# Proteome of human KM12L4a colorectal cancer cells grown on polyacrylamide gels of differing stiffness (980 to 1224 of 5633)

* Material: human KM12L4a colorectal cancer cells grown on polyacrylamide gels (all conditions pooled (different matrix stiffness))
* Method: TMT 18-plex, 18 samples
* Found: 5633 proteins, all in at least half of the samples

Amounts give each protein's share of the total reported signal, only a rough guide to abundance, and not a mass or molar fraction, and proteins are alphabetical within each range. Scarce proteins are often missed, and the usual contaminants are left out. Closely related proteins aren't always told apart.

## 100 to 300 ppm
ATP-binding cassette sub-family F member 2 (ABCF2) [Q9UG63]; Acyl-CoA-binding domain-containing protein 5 (ACBD5) [Q5T8D3]; Cytosolic acyl coenzyme A thioester hydrolase (ACOT7) [O00154]; Adenylosuccinate synthetase isozyme 2 (ADSS2) [P30520]; Mitochondrial inner membrane m-AAA protease component AFG3L2 (AFG3L2) [Q9Y4W6]; Aminoacyl tRNA synthase complex-interacting multifunctional protein 2 (AIMP2) [Q13155]; GTP:AMP phosphotransferase AK3, mitochondrial (AK3) [Q9UIJ7]; A-kinase anchor protein 9 (AKAP9) [Q99996]; Aflatoxin B1 aldehyde reductase member 2 (AKR7A2) [O43488]; Ankyrin-3 (ANK3) [Q12955]; Ankyrin repeat and LEM domain-containing protein 2 (ANKLE2) [Q86XL3]; Ankyrin repeat and MYND domain-containing protein 2 (ANKMY2) [Q8IV38]; Acidic leucine-rich nuclear phosphoprotein 32 family member A (ANP32A) [P39687]; AP-1 complex subunit gamma-1 (AP1G1) [O43747]; ADP-ribosylation factor GTPase-activating protein 2 (ARFGAP2) [Q8N6H7]; Rho guanine nucleotide exchange factor 16 (ARHGEF16) [Q5VV41]; Actin-related protein 2/3 complex subunit 4 (ARPC4) [P59998]; Argininosuccinate synthase (ASS1) [P00966]; ATPase inhibitor, mitochondrial (ATP5IF1) [Q9UII2]; 2-oxoisovalerate dehydrogenase subunit alpha, mitochondrial (BCKDHA) [P12694]; D-beta-hydroxybutyrate dehydrogenase, mitochondrial (BDH1) [Q02338]; Ribosome biogenesis protein BMS1 homolog (BMS1) [Q14692].
Transcription factor IIIB 90 kDa subunit (BRF1) [Q92994]; Transcription factor BTF3 (BTF3) [P20290]; eIF5-mimic protein 2 (BZW1) [Q7L1Q6]; Carbonic anhydrase 2 (CA2) [P00918]; Calcium/calmodulin-dependent protein kinase type II subunit delta (CAMK2D) [Q13557]; Probable cysteine--tRNA ligase, mitochondrial (CARS2) [Q9HA77]; Coiled-coil and C2 domain-containing protein 1A (CC2D1A) [Q6P1N0]; Serine/threonine-protein kinase MRCK beta (CDC42BPB) [Q9Y5S2]; Cadherin-17 (CDH17) [Q12864]; Cyclin-dependent kinase 11B (CDK11B) [P21127]; CUGBP Elav-like family member 1 (CELF1) [Q92879]; Cell migration-inducing and hyaluronan-binding protein (CEMIP) [Q8WUJ3]; Cell surface hyaluronidase CEMIP2 (CEMIP2) [Q9UHN6]; Ceramide transfer protein (CERT1) [Q9Y5P4]; Chromatin target of PRMT1 protein (CHTOP) [Q9Y3Y2]; Chloride intracellular channel protein 4 (CLIC4) [Q9Y696]; Clustered mitochondria protein homolog (CLUH) [O75153]; CCR4-NOT transcription complex subunit 3 (CNOT3) [O75175]; Procollagen galactosyltransferase 1 (COLGALT1) [Q8NBJ5]; Coronin-1B (CORO1B) [Q9BR76]; Coactosin-like protein (COTL1) [Q14019]; Carboxypeptidase D (CPD) [O75976].
Copine-1 (CPNE1) [Q99829]; Copine-3 (CPNE3) [O75131]; Cleavage and polyadenylation specificity factor subunit 1 (CPSF1) [Q10570]; Cleavage and polyadenylation specificity factor subunit 2 (CPSF2) [Q9P2I0]; Carnitine O-palmitoyltransferase 1, liver isoform (CPT1A) [P50416]; Transcriptional repressor CTCF (CTCF) [P49711]; Catenin beta-1 (CTNNB1) [P35222]; CTP synthase 1 (CTPS1) [P17812]; RNA polymerase-associated protein CTR9 homolog (CTR9) [Q6PD62]; Cullin-2 (CUL2) [Q13617]; Pre-mRNA-splicing factor CWC22 homolog (CWC22) [Q9HCG8]; Spliceosome-associated protein CWC27 homolog (CWC27) [Q6UX04]; Cytochrome c (CYCS) [P99999]; Small ribosomal subunit protein mS29 (DAP3) [P51398]; ATP-dependent RNA helicase DDX42 (DDX42) [Q86XP3]; ATP-dependent RNA helicase DDX54 (DDX54) [Q8TDD1]; DENN domain-containing protein 4C (DENND4C) [Q5VZ89]; 7-dehydrocholesterol reductase (DHCR7) [Q9UBM7]; Probable ATP-dependent RNA helicase DHX37 (DHX37) [Q8IY37]; DnaJ homolog subfamily C member 13 (DNAJC13) [O75165]; Dipeptidyl peptidase 3 (DPP3) [Q9NY33]; Thymidylate kinase (DTYMK) [P23919].
Cytoplasmic dynein 1 light intermediate chain 1 (DYNC1LI1) [Q9Y6G9]; Enhancer of mRNA-decapping protein 4 (EDC4) [Q6P2E9]; Peroxisomal bifunctional enzyme (EHHADH) [Q08426]; Eukaryotic translation initiation factor 1A, X-chromosomal (EIF1AX/EIF1AY) [P47813]; Translation initiation factor eIF2B subunit alpha (EIF2B1) [Q14232]; Eukaryotic translation initiation factor 3 subunit M (EIF3M) [Q7L2H7]; Ribosomal RNA small subunit methyltransferase NEP1 (EMG1) [Q92979]; Band 4.1-like protein 1 (EPB41L1) [Q9H4G0]; Epoxide hydrolase 1 (EPHX1) [P07099]; Epidermal growth factor receptor kinase substrate 8 (EPS8) [Q12929]; Endoplasmic reticulum resident protein 44 (ERP44) [Q9BS26]; Extended synaptotagmin-1 (ESYT1) [Q9BSJ8]; Fatty acid-binding protein 5 (FABP5) [Q01469]; Ubiquitin-like FUBI-ribosomal protein eS30 fusion protein (FAU) [P62861]; Protein flightless-1 homolog (FLII) [Q13045]; Forkhead box protein K1 (FOXK1) [P85037]; Ras GTPase-activating protein-binding protein 2 (G3BP2) [Q9UN86]; Polypeptide N-acetylgalactosaminyltransferase 2 (GALNT2) [Q10471]; GTPase-activating protein and VPS9 domain-containing protein 1 (GAPVD1) [Q14C86]; GRIP and coiled-coil domain-containing protein 2 (GCC2) [Q8IWJ2]; Glutaredoxin-3 (GLRX3) [O76003]; Glutaminase kidney isoform, mitochondrial (GLS) [O94925].
Guanine nucleotide-binding protein G(s) subunit alpha isoforms XLas (GNAS) [Q5JWF2]; Golgin subfamily A member 2 (GOLGA2) [Q08379]; Golgin subfamily A member 4 (GOLGA4) [Q13439]; G patch domain-containing protein 4 (GPATCH4) [Q5T3I0]; Glyoxylate reductase/hydroxypyruvate reductase (GRHPR) [Q9UBQ7]; Gelsolin (GSN) [P06396]; Histone H1.10 (H1-10) [Q92522]; Very-long-chain (3R)-3-hydroxyacyl-CoA dehydratase 3 (HACD3) [Q9P035]; Hexokinase-2 (HK2) [P52789]; High mobility group protein HMG-I/HMG-Y (HMGA1) [P17096]; Heterogeneous nuclear ribonucleoprotein D-like (HNRNPDL) [O14979]; 3-hydroxyacyl-CoA dehydrogenase type-2 (HSD17B10) [Q99714]; 17-beta-hydroxysteroid dehydrogenase type 2 (HSD17B2) [P37059]; Heat shock 70 kDa protein 6 (HSPA6) [P17066]; Scaffold protein ILK (ILK) [Q13418]; Interferon regulatory factor 2-binding protein 2 (IRF2BP2) [Q7Z5L9]; Isochorismatase domain-containing protein 1 (ISOC1) [Q96CN7]; IST1 homolog (IST1) [P53990]; Bifunctional arginine demethylase and lysyl-hydroxylase JMJD6 (JMJD6) [Q6NYC1]; Lysine-specific demethylase 3B (KDM3B) [Q7LBC6]; Kinesin-like protein KIFC1 (KIFC1) [Q9BW19]; Kinesin light chain 2 (KLC2) [Q9H0B6].
Kinetochore-associated protein 1 (KNTC1) [P50748]; Keratin, type II cytoskeletal 7 (KRT7) [P08729]; Lysosome-associated membrane glycoprotein 1 (LAMP1) [P11279]; La-related protein 4B (LARP4B) [Q92615]; La-related protein 7 (LARP7) [Q4G0J3]; Low-density lipoprotein receptor (LDLR) [P01130]; Leucyl-cystinyl aminopeptidase (LNPEP) [Q9UIQ6]; Alpha-2-macroglobulin receptor-associated protein (LRPAP1) [P30533]; Dual specificity mitogen-activated protein kinase kinase 1 (MAP2K1) [Q02750]; Microtubule-associated protein RP/EB family member 1 (MAPRE1) [Q15691]; MARCKS-related protein (MARCKSL1) [P49006]; Methionine adenosyltransferase 2 subunit beta (MAT2B) [Q9NZL9]; Methylmalonyl-CoA mutase, mitochondrial (MMUT) [P22033]; Mannosyl-oligosaccharide glucosidase (MOGS) [Q13724]; U3 small nucleolar ribonucleoprotein protein MPP10 (MPHOSPH10) [O00566]; Small ribosomal subunit protein mS22 (MRPS22) [P82650]; Small ribosomal subunit protein bS1m (MRPS28) [Q9Y2Q9]; Small ribosomal subunit protein uS9m (MRPS9) [P82933]; Mitochondrial carrier homolog 2 (MTCH2) [Q9Y6C9]; Myeloid-derived growth factor (MYDGF) [Q969H8]; Unconventional myosin-XVIIIa (MYO18A) [Q92614]; Unconventional myosin-VI (MYO6) [Q9UM54].
N-alpha-acetyltransferase 25, NatB auxiliary subunit (NAA25) [Q14CX7]; N-alpha-acetyltransferase 50 (NAA50) [Q9GZZ1]; N-acetylneuraminate-9-phosphate synthase (NANS) [Q9NR45]; NADH dehydrogenase [ubiquinone] 1 alpha subcomplex subunit 10, mitochondrial (NDUFA10) [O95299]; NADH-ubiquinone oxidoreductase 75 kDa subunit, mitochondrial (NDUFS1) [P28331]; NADH dehydrogenase [ubiquinone] iron-sulfur protein 2, mitochondrial (NDUFS2) [O75306]; Ribosome quality control complex subunit NEMF (NEMF) [O60524]; NF-kappa-B-repressing factor (NKRF) [O15226]; Nucleolar complex protein 2 homolog (NOC2L) [Q9Y3T9]; Nucleolar protein 58 (NOP58) [Q9Y2X3]; Nitric oxide synthase-interacting protein (NOSIP) [Q9Y314]; Sterol-4-alpha-carboxylate 3-dehydrogenase, decarboxylating (NSDHL) [Q15738]; 5'-nucleotidase domain-containing protein 3 (NT5DC3) [Q86UY8]; Cleavage and polyadenylation specificity factor subunit 5 (NUDT21) [O43809]; Nuclear pore complex protein Nup133 (NUP133) [Q8WUM0]; Nuclear pore complex protein Nup155 (NUP155) [O75694]; Nuclear pore membrane glycoprotein 210 (NUP210) [Q8TEM1]; Nuclear pore complex protein Nup214 (NUP214) [P35658]; Nuclear RNA export factor 1 (NXF1) [Q9UBU9]; Oxysterol-binding protein 1 (OSBP) [P22059]; Ubiquitin thioesterase OTUB1 (OTUB1) [Q96FW1]; Prolyl 4-hydroxylase subunit alpha-1 (P4HA1) [P13674].
Polyadenylate-binding protein 2 (PABPN1) [Q86U42]; RNA polymerase II-associated factor 1 homolog (PAF1) [Q8N7H5]; Prenylcysteine oxidase 1 (PCYOX1) [Q9UHG3]; Phosphatidylethanolamine-binding protein 1 (PEBP1) [P30086]; Retrotransposon-derived protein PEG10 (PEG10) [Q86TG7]; PHD finger protein 3 (PHF3) [Q92576]; Peptidyl-prolyl cis-trans isomerase NIMA-interacting 4 (PIN4) [Q9Y237]; Serine/threonine-protein kinase N2 (PKN2) [Q16513]; Phospholipase A-2-activating protein (PLAA) [Q9Y263]; Mitochondrial-processing peptidase subunit alpha (PMPCA) [Q10713]; DNA-directed RNA polymerase II subunit RPB2 (POLR2B) [P30876]; Ribonucleases P/MRP protein subunit POP1 (POP1) [Q99575]; Peptidyl-prolyl cis-trans isomerase G (PPIG) [Q13427]; Peptidyl-prolyl cis-trans isomerase-like 4 (PPIL4) [Q8WUA2]; Protein phosphatase 1 regulatory subunit 7 (PPP1R7) [Q15435]; Protein phosphatase 3 catalytic subunit alpha (PPP3CA) [Q08209]; Serine/threonine-protein phosphatase 6 regulatory subunit 3 (PPP6R3) [Q5H9R7]; Peroxiredoxin-2 (PRDX2) [P32119]; Peroxiredoxin-4 (PRDX4) [Q13162]; 5'-AMP-activated protein kinase catalytic subunit alpha-1 (PRKAA1) [Q13131]; Pre-mRNA-splicing factor 38B (PRPF38B) [Q5VTL8]; U4/U6 small nuclear ribonucleoprotein Prp4 (PRPF4) [O43172].
Phosphoribosyl pyrophosphate synthase-associated protein 2 (PRPSAP2) [O60256]; 26S proteasome regulatory subunit 8 (PSMC5) [P62195]; 26S proteasome non-ATPase regulatory subunit 14 (PSMD14) [O00487]; 26S proteasome non-ATPase regulatory subunit 5 (PSMD5) [Q16401]; Prostaglandin E synthase 3 (PTGES3) [Q15185]; Pyrroline-5-carboxylate reductase 2 (PYCR2) [Q96C36]; Ras-related protein Rab-10 (RAB10) [P61026]; Ras-related protein Rab-2A (RAB2A) [P61019]; Ras-related protein Rab-8A (RAB8A) [P61006]; Retinoblastoma-associated protein (RB1) [P06400]; Receptor expression-enhancing protein 5 (REEP5) [Q00765]; All-trans-retinol 13,14-reductase (RETSAT) [Q6NUM9]; E3 ubiquitin-protein ligase RNF213 (RNF213) [Q63HN8]; RNA polymerase II-associated protein 3 (RPAP3) [Q9H6T3]; Large ribosomal subunit protein uL13 (RPL13A/RPL13AP3) [P40429]; Large ribosomal subunit protein eL20 (RPL18A) [Q02543]; Large ribosomal subunit protein eL22 (RPL22) [P35268]; Large ribosomal subunit protein eL36 (RPL36) [Q9Y3U8]; Large ribosomal subunit protein eL38 (RPL38) [P63173]; Large ribosomal subunit protein uL2 (RPL8) [P62917]; Ribosomal protein S6 kinase alpha-3 (RPS6KA3) [P51812]; Ribonucleoside-diphosphate reductase large subunit (RRM1) [P23921].
Ribosomal RNA processing protein 1 homolog B (RRP1B) [Q14684]; RUN and FYVE domain-containing protein 1 (RUFY1) [Q96T51]; Phosphatidylinositol-3-phosphatase SAC1 (SACM1L) [Q9NTJ5]; Deoxynucleoside triphosphate triphosphohydrolase SAMHD1 (SAMHD1) [Q9Y3Z3]; Histone deacetylase complex subunit SAP18 (SAP18) [O00422]; Protein strawberry notch homolog 1 (SBNO1) [A3KN83]; Sterol carrier protein 2 (SCP2) [P22307]; Protein scribble homolog (SCRIB) [Q14160]; Succinate dehydrogenase [ubiquinone] flavoprotein subunit, mitochondrial (SDHA) [P31040]; Protein transport protein Sec16A (SEC16A) [O15027]; Protein transport protein Sec23A (SEC23A) [Q15436]; Protein transport protein Sec24C (SEC24C) [P53992]; Septin-11 (SEPTIN11) [Q9NVA2]; Septin-2 (SEPTIN2) [Q15019]; Septin-9 (SEPTIN9) [Q9UHD8]; Monocarboxylate transporter 1 (SLC16A1) [P53985]; SWI/SNF-related matrix-associated actin-dependent regulator of chromatin subfamily A member 4 (SMARCA4) [P51532]; Survival of motor neuron-related-splicing factor 30 (SMNDC1) [O75940]; U2 small nuclear ribonucleoprotein A' (SNRPA1) [P09661]; Protein SON (SON) [P18583]; Serine/arginine-rich splicing factor 11 (SRSF11) [Q05519]; Serine/arginine-rich splicing factor 9 (SRSF9) [Q13242].
Signal transducer and activator of transcription 1-alpha/beta (STAT1) [P42224]; Dolichyl-diphosphooligosaccharide--protein glycosyltransferase subunit STT3B (STT3B) [Q8TCJ2]; Syntaxin-binding protein 2 (STXBP2) [Q15833]; Surfeit locus protein 6 (SURF6) [O75683]; Serine/threonine-protein kinase TAO3 (TAOK3) [Q9H2K8]; TAR DNA-binding protein 43 (TARDBP) [Q13148]; Transducin beta-like protein 2 (TBL2) [Q9Y4P3]; Mitochondrial import inner membrane translocase subunit TIM50 (TIMM50) [Q3ZCQ8]; Transmembrane 9 superfamily member 2 (TM9SF2) [Q99805]; Transmembrane emp24 domain-containing protein 10 (TMED10) [P49755]; E3 ubiquitin/ISG15 ligase TRIM25 (TRIM25) [Q14258]; Cdc42-interacting protein 4 (TRIP10) [Q15642]; Twinfilin-1 (TWF1) [Q12792]; Thioredoxin-like protein 1 (TXNL1) [O43396]; Splicing factor U2AF 65 kDa subunit (U2AF2) [P26368]; Uridine 5'-monophosphate synthase (UMPS) [P11172]; Vesicle-associated membrane protein-associated protein B/C (VAPB) [O95292]; Vasodilator-stimulated phosphoprotein (VASP) [P50552]; Prefoldin subunit 3 (VBP1) [P61758]; Serine/threonine-protein kinase VRK1 (VRK1) [Q99986]; Vacuolar protein sorting-associated protein VTA1 homolog (VTA1) [Q9NP79]; pre-mRNA 3' end processing protein WDR33 (WDR33) [Q9C0J8].
YLP motif-containing protein 1 (YLPM1) [P49750]; YTH domain-containing family protein 2 (YTHDF2) [Q9Y5A9]; CAAX prenyl protease 1 homolog (ZMPSTE24) [O75844].